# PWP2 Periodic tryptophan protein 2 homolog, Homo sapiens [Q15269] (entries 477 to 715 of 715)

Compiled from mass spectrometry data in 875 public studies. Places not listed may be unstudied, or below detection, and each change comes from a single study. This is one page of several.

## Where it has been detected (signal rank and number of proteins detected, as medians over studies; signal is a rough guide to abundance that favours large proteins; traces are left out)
- astrocytes (Homo sapiens with Severe acute respiratory syndrome coronavirus 2) | no. 3200 of 5600 (1 study)
- neural stem cells | no. 4000 of 8400 (2 studies, 1700 to 6300)
- iPSC-derived midbrain progenitor cells | no. 3600 of 6700 (1 study)
- liver metastasis | no. 3700 of 7000 (1 study)
- Panc 10.05 cells | no. 3200 of 5500 (1 study)
- HFFF-TERT fibroblasts | no. 3700 of 6900 (2 studies, 3400 to 4000)
- head and neck squamous cell carcinoma tumor | no. 4300 of 9200 (1 study)
- liver spheroids | no. 3500 of 5900 (1 study)
- melanoma | no. 3900 of 7400 (2 studies, 3000 to 4900)
- lung tumor | no. 3800 of 6800 (2 studies, 3500 to 4000)
- low-grade serous ovarian carcinoma cell lines | no. 3400 of 5500 (1 study)
- skin | no. 3200 of 4700 (2 studies, 3100 to 3200)
- articular chondrocytes | no. 3900 of 7200 (1 study)
- skull bone marrow | no. 3000 of 4300 (1 study)
- liver | no. 3500 of 5700 (4 studies, 3100 to 4200)
- OECM-1 cells | no. 3800 of 6700 (1 study)
- NT2-D1 cells | no. 3300 of 4800 (1 study)
- double-positive cells | no. 3600 of 5800 (1 study)
- microglia | no. 4000 of 7200 (1 study)
- neurons | no. 3600 of 5800 (1 study)
- choroid plexus organoids | no. 3800 of 6300 (1 study)
- KURAMOCHI cells | no. 3400 of 5100 (1 study)
- exocrine pancreas parenchyma | no. 3800 of 5900 (1 study)
- testis | no. 3700 of 5700 (1 study)
- pancreatic tumor | no. 4400 of 7600 (1 study)
- transplanted colon organoids | no. 4100 of 6700 (1 study)
- iPSC-derived astrocytes (Homo sapiens with JC polyomavirus) | no. 4400 of 7600 (1 study)
- cortical organoids | no. 3900 of 6100 (1 study)
- bronchial epithelial cells | no. 3700 of 5500 (1 study)
- HFFF-TERT fibroblasts (Homo sapiens with human cytomegalovirus) | no. 3900 of 5800 (1 study)
- thoracic aorta | no. 4200 of 6800 (1 study)
- vertebra | no. 3900 of 5700 (1 study)
- iPSC-derived retinal pigment epithelium | no. 4500 of 7600 (1 study)
- cultured adipocytes | no. 4100 of 6000 (1 study)
- KM12C cells | no. 4400 of 6800 (1 study)
- synovial membrane | no. 4700 of 7000 (1 study)
- pancreatic neuroendocrine neoplasm | no. 4700 of 7000 (1 study)
- kidney tubulointerstitium | no. 4700 of 6800 (1 study)
- metastatic pancreatic ductal adenocarcinoma tumor | no. 4900 of 7000 (1 study)

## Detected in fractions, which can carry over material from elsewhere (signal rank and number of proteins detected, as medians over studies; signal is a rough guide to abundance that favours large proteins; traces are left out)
- breast cancer bone metastatic cells, Dact1 condensates | no. 13 of 1100 (1 study)
- HEK293 cells, chromatin | no. 160 of 4500 (1 study)
- HCT116 cells, nucleus | no. 280 of 3100 (4 studies, 180 to 720)
- H1299 cells, nuclear inclusions | no. 320 of 3300 (1 study)
- HEK293 cells, Sarkosyl-soluble fraction | no. 340 of 3300 (1 study)
- foreskin fibroblasts, nucleus | no. 410 of 4500 (1 study)
- naive pluripotent stem cells, chromatin | no. 470 of 5600 (1 study)
- HEK293 cells, soluble fraction | no. 430 of 4300 (1 study)
- U2OS cells, chromatin | no. 400 of 3600 (2 studies, 200 to 590)
- HEK293F cells, nucleus | no. 600 of 5100 (1 study)
- KBM-7 cells, chromatin | no. 480 of 3200 (1 study)
- iPSC-derived cardiac fibroblast matrix, decellularized extracellular matrix | no. 680 of 5700 (1 study)
- RPE1 cells, chromatin | no. 600 of 4600 (1 study)
- U2OS cells, nucleus | no. 540 of 3100 (1 study)
- PC-3 cells, membranes | no. 740 of 4600 (1 study)
- SU-DHL-5 cells, chromatin | no. 710 of 3400 (1 study)
- U2OS cells, microtubule-enriched residue | no. 710 of 2800 (1 study)
- metastatic melanoma tissue, extracellular vesicles | no. 1100 of 6000 (1 study)
- BEAS-2B cells, nucleus | no. 900 of 3600 (1 study)
- pancreatic cancer cell lines, nucleus | no. 830 of 2800 (1 study)
- HEK293 cells, nucleoplasm | no. 1100 of 4000 (1 study)
- fibroblasts, nucleus (Homo sapiens with Murine respirovirus) | no. 1400 of 6600 (1 study)
- fibroblasts, nucleus | no. 1400 of 6600 (1 study)
- MDA-MB-231 cells, nucleus | no. 1200 of 4600 (1 study)
- HEK293T cells, microsomes | no. 1500 of 6400 (1 study)
- IMR-90 cells, insoluble fraction | no. 1800 of 7300 (1 study)
- engineered vascular tissue, ECM-enriched extract (guanidine) | no. 1900 of 7800 (1 study)

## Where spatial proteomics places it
- nucleus | U2OS cells, NCI-H1975 cells, Flp-In 293 cells, HEK293 cells, iNeurons, CFBE41o- cells
- nucleus, including nucleolus | HCC827 cells, MCF7 cells, NCI-H322 cells, U251 cells

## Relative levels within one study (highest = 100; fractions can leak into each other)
- biliary tract cancer cell lines 100, pleura cancer cell lines 79, thyroid cancer cells 76, soft tissue cancer cell lines 67, down to autonomic ganglia cancer cell lines 44
- HL-60 cells 100, ME-1 cells 89, HEL92.1.7 cells 88, SD-1 cells 86, down to MM1 cells 34
- A3 cells 100, COG-LL-356h cells 69, Kasumi-2 cells 66, Jurkat cells 44, down to NALM-16 cells 4
- KYSE-270 cells 100, SU.86.86 cells 77, TT cells 18, COR-L24 cells 16
- embryonic stem cells 100, 2102Ep cells 88, foreskin fibroblasts 43
- induced pluripotent stem cells 100, iPSC-derived endothelial cells 22, HUVEC 22
- HCT116 cells 100, HEK293T cells 74, U2OS cells 58, RPE1 cells 45
- HLF cells 100, HepG2 cells 99, HLE cells 94, PLC/PRF/5 cells 76, down to SNU-387 cells 38
- MIA PaCa-2 cells 100, PANC-1 cells 83, HPAC cells 80, AsPC-1 cells 61, down to Panc 10.05 cells 21
- HLF cells 100, HepG2 cells 100, PH5CM-LTb1 cells 99, HLE cells 94, down to SNU-387 cells 39
- NIH:OVCAR-3 cells 100, A2780 cells 89, ES-2 cells 74, IGROV1 cells 63, down to KURAMOCHI cells 20
- fractions of neural stem cells: nucleus 100, cytosol 14, whole 12
- fractions of HEK293T cells: microsomes 100, whole 80, REEP5-positive ER membrane vesicles 48
- fractions of MDA-MB-231 cells: small extracellular vesicles 100, blebbisomes 85, motile vesicles 57, large extracellular vesicles 44

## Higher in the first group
- EBV infection (2 days) vs uninfected, in primary B cells isolated from human peripheral blood and cultured: 1.9× (n=3)
- EBV infection (4 days) vs uninfected, in primary B cells isolated from human peripheral blood and cultured: 1.8× (n=3)
- EBV infection (7 days) vs uninfected, in primary B cells isolated from human peripheral blood and cultured: 1.3× (n=3)
- TNFa-mix vs untreated, in human Caco-2 cells: 2.8× (n=6)
- 96 h after BCR stimulation vs before stimulation, in primary chronic lymphocytic leukemia B cells from peripheral blood of patients, cultured ex vivo: 1.7× (n=6)
- colorectal cancer tumor vs adjacent normal tissue, in colon tissue from colorectal cancer patients: 1.8× (n=45)
- invasive carcinoma vs FOXJ1-negative epithelium, in laser-microdissected epithelial cells from human fallopian tube lesions and high-grade serous carcinoma: 1.8× (n=6)
- MG132 vs untreated, in wild type, in mitochondria isolated from human HEK293 cells: 1.5× (n=3)
- HCMV infection (72 h) vs mock, in wild-type cells, in human HFF-1 foreskin fibroblasts: 1.7× (n=4)
- HCMV infection (72 h) vs mock, in ZAP knockout cells, in human HFF-1 foreskin fibroblasts: 1.6× (n=4)
- narciclasine (24 h) vs DMSO, in human HMC3 microglial cells: 1.5× (n=3)
- poliovirus (3 h) vs mock, in polysomes isolated from human Huh7 cells: 6.7× (n=3)
- poliovirus (4 h) vs mock, in polysomes isolated from human Huh7 cells: 5.7× (n=3)
- iPSC 201B7 vs parental dermal fibroblasts, in human induced pluripotent stem cells 201B7 vs human dermal fibroblasts HDF1388 in culture: 2.8× (n=3)
- chronic BRAF-inhibitor resistant vs parental, both DMSO-treated, in human K029A melanoma cells: 1.4× (n=3)
- PUM2 siRNA vs non-targeting siRNA, in human KGN granulosa tumor cells: 1.5× (n=3)
- hepatocellular carcinoma tumor vs adjacent non-tumorous liver, in immune cell-depleted cell pellets (tumor, hepatocyte and stromal cells) from liver tissue of patients with hepatocellular carcinoma: 2.2× (n=29)
- Plasmax vs DMEM culture medium, in human MDA-MB-231BR breast cancer cells: quantified only in Plasmax (n=3)
- PRLX-93936 (500 nM, 10 h) vs DMSO, in human PANC-1 pancreatic cancer cells: 1.8× (n=3)
- signet ring carcinoma cells vs non-cancerous epithelial cells, in laser-microdissected cells from formalin-fixed prostate tissue of a patient with signet ring cell carcinoma: 1.9× (n=3)
- 12 h after enzymatic dissociation vs undissociated monolayer, in human induced pluripotent stem cell-derived retinal pigment epithelium monolayers: 1.6× (n=3)
- 48 h after enzymatic dissociation vs undissociated monolayer, in human induced pluripotent stem cell-derived retinal pigment epithelium monolayers: 1.7× (n=3)
- rosiglitazone vs DMSO (8 days), in in vitro differentiated human SGBS adipocytes: 1.5× (n=3)
- 10 µM TBBPA vs DMSO (8 days), in in vitro differentiated human SGBS adipocytes: 1.6× (n=4)
- 10 µM TBBPS vs DMSO (8 days), in in vitro differentiated human SGBS adipocytes: 1.7× (n=4)
- TBXT-inhibiting DARPin D4 vs control DARPin E3_5, both with non-targeting sgRNA, in human UM-Chor1 chordoma cells expressing Cas9: 1.8× (n=3)
- TBXT-inhibiting DARPin D4 vs control DARPin E3_5, both with IGFBP3 knockout, in human UM-Chor1 chordoma cells expressing Cas9: 1.5× (n=3)
- reconditioning with whole blood vs decellularized, in tissue-engineered human veins: 2.5× (n=15)
- TA shRNA knockdown vs no knockdown, both with doxycycline for 9 days, in human WaGa Merkel cell carcinoma cells: 2× (n=3)

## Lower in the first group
- 22Rv1 prostate cancer cells vs benign RWPE-1 cells, both in MEM, in human 22Rv1 prostate cancer cells vs human RWPE-1 benign prostate epithelial cells: 2.5× (n=3)
- osteogenic induction for 14 days vs growth medium (day 0), mock control cells, in human ASC/TERT1 adipose-derived mesenchymal stem cells carrying an empty vector: 1.9× (n=3)
- osteogenic induction for 14 days vs growth medium (day 0), control shRNA cells, in human ASC/TERT1 adipose-derived mesenchymal stem cells carrying a control shRNA vector: 1.6× (n=3)
- 24 h after induction vs uninduced, both DMSO vehicle, in chromatin fraction of human BLaER1 cells: 3.3× (n=3)
- day 25 vs day 0 of differentiation, in human cerebral organoids derived from stem cells: 1.6× (n=4)
- day 43 vs day 0 of differentiation, in human cerebral organoids derived from stem cells: 2.1× (n=4)
- day 70 vs day 0 of differentiation, in human cerebral organoids derived from stem cells: 2.4× (n=4)
- day 120 vs day 0 of differentiation, in human cerebral organoids derived from stem cells: 2.6× (n=4)
- differentiated cells vs stem cells, in differentiated epithelial cells of human colon organoids grown in vitro vs stem cells of human colon organoids grown in vitro: 1.6× (n=3)
- 1% O2 vs 20% O2 for 7 days, in primary human coronary artery endothelial cells cultured for 7 days: 1.5× (n=5)
- cortical organoids (IDMA medium) vs undifferentiated iPSCs, in 10-week cortical organoids differentiated from human induced pluripotent stem cells vs human induced pluripotent stem cells (UCLiOO017-A-1 line): 3.1× (n=3)
- cortical organoids (BrainPhys medium) vs undifferentiated iPSCs, in 10-week cortical organoids differentiated from human induced pluripotent stem cells vs human induced pluripotent stem cells (UCLiOO017-A-1 line): 3.7× (n=3)
- 17-AAG vs DMSO, in wild-type cells, in human cultured cell line: 1.6× (n=3)
- 14 days of differentiation (PBS) vs undifferentiated, in human neural stem cells differentiated in culture for 14 days vs human neural stem cells in culture: 2× (n=3)
- embryoid bodies vs iPSCs, in embryoid bodies differentiated from human hi12 iPSCs vs human hi12 induced pluripotent stem cells: 1.3× (n=3)
- orthochromatic stage vs polychromatophilic stage, in FACS-sorted erythroid cells from in vitro differentiation of human CD34+ hematopoietic stem and progenitor cells: 1.8× (n=4)
- doxycycline-induced EWSR1-FLI1 knockdown vs untreated, in human EW-7 Ewing sarcoma cells with doxycycline-inducible EWSR1-FLI1 shRNA: 1.7× (n=3)
- AAV5 triple transfection (72 h) vs mock transfection, in human FreeStyle 293-F (HEK293) suspension cells: 1.8× (n=3)
- chronic heat stress 39 °C for 4 days vs 37 °C, Hsp90α knockout, in human HEK293T cells: 2.1× (n=3)
- chronic heat stress 39 °C for 4 days vs 37 °C, Hsp90β knockout, in human HEK293T cells: 1.8× (n=3)
- TSPAN2 overexpression vs CD63 overexpression, in extracellular vesicles from human HEK-293T cells: 1.5× (n=3)
- TSPAN3 overexpression vs CD63 overexpression, in extracellular vesicles from human HEK-293T cells: 1.7× (n=3)
- day 12 of hepatogenic differentiation vs day 0 undifferentiated, in human induced pluripotent stem cells undergoing hepatogenic differentiation: 4.7× (n=4)
- sodium butyrate (0.5 mM, 5 days) vs undifferentiated, in human HL-60 clone 15 cells: 1.8× (n=4)
- sodium butyrate plus IL-5 (5 days) vs undifferentiated, in human HL-60 clone 15 cells: 1.8× (n=4)
- miR-940 overexpression vs control pre-miR transfection, in human HT-1080 fibrosarcoma cells: 1.5× (n=4)
- ionizing radiation-induced senescence vs proliferating cells, in human hTERT RPE-1 retinal pigment epithelial cells: 2.2× (n=4)
- day 7 vs day 0 of differentiation, in human imBMEP-A immortalized bone marrow erythroid progenitor cells: 6.9× (n=8)
- DMAG-17 (3 days) vs untreated, in proliferative early-passage human IMR90 lung fibroblasts: 2× (n=3)
- Ngn2-induced neurons (18 days) vs hiPSCs, in human hiPSC-derived Ngn2-induced neurons vs human hiPSCs: 4.2× (n=2)
- differentiation time point 10 vs time point 1, in human iPSC-derived NGN2-induced glutamatergic neurons: 2.9× (n=2)
- day 1 vs day 0 of neuronal differentiation, in H9 human embryonic stem cells differentiating into induced neurons by NGN2 induction: 1.8× (n=2)
- day 2 vs day 0 of neuronal differentiation, in H9 human embryonic stem cells differentiating into induced neurons by NGN2 induction: 2× (n=2)
- day 4 vs day 0 of neuronal differentiation, in H9 human embryonic stem cells differentiating into induced neurons by NGN2 induction: 2.5× (n=2)
- day 6 vs day 0 of neuronal differentiation, in H9 human embryonic stem cells differentiating into induced neurons by NGN2 induction: 2.9× (n=2); this study has 3 more such comparisons
- day 7 of neuronal induction vs undifferentiated iPSCs, in human iPSC-derived cells carrying doxycycline-inducible NGN2, cultured feeder-free: 2.2× (n=3)
- day 14 of neuronal induction vs undifferentiated iPSCs, in human iPSC-derived cells carrying doxycycline-inducible NGN2, cultured feeder-free: 2.2× (n=3)
- day 60 vs day 5 of maturation, wild type, in human iPSC-derived cardiomyocytes: 4.8× (n=3)
- iPSC-derived endothelial cells (day 21) vs undifferentiated iPSCs, in human iPSC-derived endothelial cells vs human induced pluripotent stem cells: 3.4× (n=3)
- day 17 of differentiation vs day 0, in human induced pluripotent stem cells differentiated into keratinocytes in culture: 3× (n=5)
- day 7 of neuronal differentiation vs undifferentiated iPSCs, in human KOLF2.1J iPSCs differentiated into neurons in culture: 2.2× (n=5)
- day 10 of neuronal differentiation vs undifferentiated iPSCs, in human KOLF2.1J iPSCs differentiated into neurons in culture: 4.4× (n=5)
- day 14 of neuronal differentiation vs undifferentiated iPSCs, in human KOLF2.1J iPSCs differentiated into neurons in culture: 4.7× (n=5)
- day 21 of neuronal differentiation vs undifferentiated iPSCs, in human KOLF2.1J iPSCs differentiated into neurons in culture: 3.7× (n=5)
- day 28 of neuronal differentiation vs undifferentiated iPSCs, in human KOLF2.1J iPSCs differentiated into neurons in culture: 6.3× (n=5)
- day 13 of differentiation vs day 0 iPSCs, in human Ff-I01 iPSCs differentiated into hepatocyte-like cells in 2D culture: 1.5× (n=3)
- day 17 of differentiation vs day 0 iPSCs, in human Ff-I01 iPSCs differentiated into hepatocyte-like cells in 2D culture: 2.1× (n=2)
- day 21 of differentiation vs day 0 iPSCs, in human Ff-I01 iPSCs differentiated into hepatocyte-like cells in 2D culture: 2.7× (n=3)
- apical-out suspension culture vs Matrigel culture, both in differentiation medium for 6 days, in human jejunal enteroids derived from adult stem cells: 3.9× (n=4)
- PMA vs untreated, in SNORD127-inactivated cells, in human K562 cells with SNORD127 gene inactivated: 1.6× (n=3)
- PMA vs untreated, in SNORD91A-inactivated cells, in human K562 cells with SNORD91A gene inactivated: 1.6× (n=4)
- MYLIP knockdown vs non-targeting control, in lysosomes isolated by Lyso-IP from human K562 CRISPRi cells (total lysosomal extract): 1.6× (n=3)
- ATP6V1E1 knockdown vs non-targeting control, in lysosomes isolated by Lyso-IP from human K562 CRISPRi cells (total lysosomal extract): 2.2× (n=3)
- differentiation day 4 (96 h) vs proliferating myoblasts (day -1), in immortalized human KM155C25 skeletal muscle satellite cells: 1.4× (n=3)
- hepatocellular carcinoma vs intrahepatic cholangiocarcinoma on normal liver, in fresh-frozen tumour tissue from patients with liver or bile duct cancers: 61× (n=6)
- LNCaP prostate cancer cells vs benign RWPE-1 cells, both in MEM, in human LNCaP prostate cancer cells vs human RWPE-1 benign prostate epithelial cells: 1.6× (n=3)
- 10 nM R1881 vs ethanol vehicle, in human LNCaP cells grown in charcoal-stripped serum medium: 1.8× (n=3)
- day 15 of differentiation vs day 0, wild type, in human LUHMES cells differentiated towards neurons in culture: 4× (n=3)
- TGF-β1 (10 days) vs untreated, in human MCF10A cells: 1.5× (n=2)
- palbociclib (7 days) vs DMSO, in serum-containing medium, in human MDA-MB-231 breast cancer cells: 2.2× (n=2)
- palbociclib (7 days) vs DMSO, serum-free medium for the last 24 h, in human MDA-MB-231 breast cancer cells: 1.9× (n=3)
- MDA-MB-231 triple-negative breast cancer cells vs non-tumorigenic MCF-10A cells, in human MDA-MB-231 breast cancer cells vs human MCF-10A breast epithelial cells: 1.5× (n=9)
- day 21 neural stem cells vs day 0 iPSCs, in 3D neural stem cell spheroids derived from human SBAD2 iPSCs by neural induction vs human SBAD2 induced pluripotent stem cells: 4.6× (n=5)
- 500 nM brequinar (7 days) vs DMSO, in human PaTu-8902 pancreatic cancer cells: 1.3× (n=3)
- 5 uM brequinar (7 days) vs DMSO, in human PaTu-8902 pancreatic cancer cells: 2.8× (n=3)
- day 3 vs day 0 of neuronal induction, 2D culture, in human ReNcell neural stem cells differentiated into neurons: 1.7× (n=2)
- day 8 vs day 0 of neuronal induction, 2D culture, in human ReNcell neural stem cells differentiated into neurons: 2.5× (n=2)
- day 18 vs day 0 of neuronal induction, 2D culture, in human ReNcell neural stem cells differentiated into neurons: 2.1× (n=2)
- day 3 vs day 0 of neuronal induction, 3D culture, in human ReNcell neural stem cells differentiated into neurons: 1.7× (n=2)
- day 8 vs day 0 of neuronal induction, 3D culture, in human ReNcell neural stem cells differentiated into neurons: 1.3× (n=2)
- palbociclib 6 days vs 2 days, in human RPE1 cells arrested in G1 with palbociclib: 1.4× (n=3)
- palbociclib alone (enlarged) vs palbociclib plus Torin1 for 6 days, in human RPE1 cells arrested in G1 with palbociclib: 1.4× (n=3)
- differentiated vs undifferentiated, wild type, in human SH-SY5Y neuroblastoma cells: 2.1× (n=3)
- retinoic acid in 3% FBS for 6 days vs undifferentiated, in human SH-SY5Y neuroblastoma cells: 1.8× (n=3)
- retinoic acid then retinoic acid plus TPA in 3% FBS for 6 days vs undifferentiated, in human SH-SY5Y neuroblastoma cells: 1.7× (n=3)
- 8 days vs 0 min of differentiation, in human pluripotent stem cells differentiating into cerebral organoids: 1.4× (n=4)
- PMA-differentiated M0 macrophages vs undifferentiated THP-1 monocytes, in PMA-differentiated human THP-1 macrophages vs human THP-1 cells: 1.7× (n=3)
- temozolomide for 6 days vs untreated, in human U251 glioblastoma cells under continuous temozolomide treatment: 2.3× (n=5)
- temozolomide for 10 days vs untreated, in human U251 glioblastoma cells under continuous temozolomide treatment: 2× (n=5)
- aging vs control, in human WI-38 fibroblast cells: 1.8×

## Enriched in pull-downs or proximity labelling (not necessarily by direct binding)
- GFP-ELOF1 pull-down vs GFP alone, untreated, in GFP pull-downs from chromatin-enriched fractions of human cells: quantified only in ELOF1 (n=4)
- GFP-ELOF1 pull-down vs GFP alone, after UV, in GFP pull-downs from chromatin-enriched fractions of human cells: quantified only in ELOF1 UV (n=4)
- mutant GFP-ELOF1 pull-down vs GFP alone, untreated, in GFP pull-downs from chromatin-enriched fractions of human cells: quantified only in ELOF1 mutant (n=4)
- mutant GFP-ELOF1 pull-down vs GFP alone, after UV, in GFP pull-downs from chromatin-enriched fractions of human cells: quantified only in ELOF1 mutant UV (n=4)
- BirA*-FTO pull-down vs NLS-BirA*, in streptavidin BioID pull-downs from human HEK293 T-REx Flp-In cells: 9.7× (n=4)
- ADAR1 p110 wild-type bait vs GFP control bait, no interferon, in tagged-bait pull-downs from human Flp-In T-REx 293 cells: quantified only in p110 WT untreated (n=3)
- ADAR1 p150 wild-type bait vs GFP control bait, no interferon, in tagged-bait pull-downs from human Flp-In T-REx 293 cells: quantified only in p150 WT untreated (n=2)
- ADAR1 p110 wild-type bait vs GFP control bait, interferon treated, in tagged-bait pull-downs from human Flp-In T-REx 293 cells: quantified only in p110 WT IFN (n=3)
- ADAR1 p150 wild-type bait vs GFP control bait, interferon treated, in tagged-bait pull-downs from human Flp-In T-REx 293 cells: quantified only in p150 WT IFN (n=3)
- SRBD1-HA pull-down vs parental cells without HA tag, in anti-HA pull-downs from formaldehyde-crosslinked human HAP1 cells: 4.3× (n=4)
- RBM42-APEX2 pull-down vs parental control without APEX2, both etoposide-treated, in streptavidin pull-downs of biotinylated nuclear proteins from human HCT116 cells: 2.1× (n=3)
- anti-IGF2BP3 pull-down vs control IgG, tunicamycin, in anti-IGF2BP3 or control IgG immunoprecipitates from human HCT116 cells: 31× (n=3)
- UTP4-GFP pull-down vs control, in anti-GFP pull-downs from human HCT116 cells: 6.4× (n=3)
- PES1-GFP pull-down vs untagged control, in anti-GFP pull-downs from human HCT116 cells: 3.1× (n=5)
- full-length RNPS1-TurboID vs NLS-TurboID control, in streptavidin pull-downs of biotinylated proteins from human HEK293 Flp-In T-REx cells expressing FLAG-TurboID constructs: quantified only in RNPS1 full-length (n=4)
- ZBTB11-GFP pull-down vs GFP alone, in anti-GFP chromatin pull-downs from human HEK293T cells with doxycycline-induced GFP-tagged protein: quantified only in ZBTB11-GFP (n=2)
- ZBTB7A-GFP pull-down vs GFP alone, in anti-GFP chromatin pull-downs from human HEK293T cells with doxycycline-induced GFP-tagged protein: quantified only in ZBTB7A-GFP (n=2)
- YnPal probe vs palmitic acid control, in NeutrAvidin pull-downs of clicked lipid-probe-labelled proteins from human HEK293T cells: quantified only in YnPal wild type (n=2)
- CEP70 CC1-2 fragment pull-down vs RAF1 control pull-down, in anti-FLAG pull-downs from human HEK293T cells transfected with N-terminal Strep-Flag-tagged constructs: quantified only in CEP70 CC1-2 (n=6)
- anti-DCAF1 pull-down vs IgG pull-down, VPR08 (150)-treated cells, in immunoprecipitates from human JJN3 myeloma cells: quantified only in DCAF1 VPR08 150 (n=3)
- NS5 BioID vs negative control, in BioID proximity-labelled proteins from human T-REx HEK293 cells: 5.8× (n=4)
- TurboID-TAp53β pull-down vs TurboID alone, in streptavidin pull-downs from human U2OS Flp-In T-REx cells expressing TurboID fusions, induced with tetracycline for 24 h: quantified only in TAp53β (n=3)

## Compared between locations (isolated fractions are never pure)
- embryonal carcinoma cells vs foreskin fibroblasts, in Homo sapiens: 2.2× higher (n=3)
- late vs early endosomes, infected without amphotericin B, in Homo sapiens A549 cells: 1.5× lower (n=3)
- blood outgrowth endothelial cells vs umbilical vein endothelial cells, both untreated, in Homo sapiens: 1.6× lower (n=3)
- nucleus vs cytosol, resting cells, in Homo sapiens CD4+ T cells: 13× higher (n=3)
- nucleus vs cytoplasm in mock-infected cells, in Homo sapiens cultured cells: 180× higher (n=4)
- embryonic stem cells vs foreskin fibroblasts, in Homo sapiens: 2.2× higher (n=3)
- FOXJ1-positive vs FOXJ1-negative epithelium, in laser-microdissected epithelial cells from human fallopian tube lesions and high-grade serous carcinoma: 2× lower (n=25)
- fibroblasts vs iPSCs, in Homo sapiens: 1.7× lower (n=3)
- foreskin fibroblasts vs H9 embryonic stem cells, in Homo sapiens: 1.5× lower (n=3)
- foreskin fibroblasts vs HS980 embryonic stem cells, in Homo sapiens: 1.4× lower (n=3)
- nuclear vs cytoplasmic fraction, mock-infected, in Homo sapiens foreskin fibroblasts: 27× higher (n=3)
- HCT116 vs HCT15 cells, both with BSA vehicle, in Homo sapiens: 1.7× higher (n=6)
- nuclear fraction vs cytoplasmic fraction, in Homo sapiens HEK293F cells: 14× higher (n=4)
- HUVECs vs iPSCs, in Homo sapiens: 4× lower (n=3)
- neurites vs somata, wild-type ZNF804A, in Homo sapiens iPSC-derived cortical neurons: 2.8× lower (n=5)
- KURAMOCHI vs OVSAHO cells, in Homo sapiens: 1.8× lower (n=6)
- KURAMOCHI vs NIHOVCAR3 cells, in Homo sapiens: 5.2× lower (n=6)
- KURAMOCHI vs CAOV3 cells, in Homo sapiens: 2× lower (n=6)
- CD44-negative GLAST-negative oligodendrocyte-like cells vs CD44-positive GLAST-positive astrocyte-like cells, in sorted cells of the IDH1-mutant astrocytoma-derived line LGG275 after growth factor withdrawal: 1.7× higher (n=3)
- MCF-7 vs HEK293 cells, in Homo sapiens: 1.8× lower (n=3)
- MoVes vs small EVs, in extracellular vesicles from human MDA-MB-231 breast cancer cells: 1.7× lower (n=3)
- nucleus vs whole cell input, in human neural stem cells: 7.9× higher (n=4)
- nucleus vs cytosol, in human neural stem cells: 6.9× higher (n=4)
- hSYN1::dTomato+ neurons vs SOX2::EGFP+ progenitors at day 40, in Homo sapiens: 1.7× lower (n=3)

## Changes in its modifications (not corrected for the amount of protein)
- K43 acetylation (Q15269): HDAC3 knockout with catalytically inactive HDAC3 vs wild type, in human HAP1 cells: 1.4× higher (n=3)
- S891 and/or S898 and/or S902 phosphorylation (Q15269): okadaic acid vs untreated, in human retinal pigment epithelial cells: 1.5× lower (n=3)